Title: SPAG9 (Sperm associated antigen 9) in Gallus gallus

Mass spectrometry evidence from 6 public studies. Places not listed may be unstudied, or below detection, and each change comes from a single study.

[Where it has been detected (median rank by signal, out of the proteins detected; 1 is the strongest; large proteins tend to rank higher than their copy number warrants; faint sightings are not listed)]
  bursa of Fabricius (Gallus gallus with Reticuloendotheliosis virus); rank 1000 of 5600 (1 study)
  DT40 cells; rank 1700 of 6100 (1 study)
  brain; rank 2000 of 6300 (1 study)
  chondrogenic micromass culture; rank 2300 of 5900 (1 study)
  liver; rank 2500 of 5300 (1 study)
  midbrain; rank 2700 of 5800 (1 study)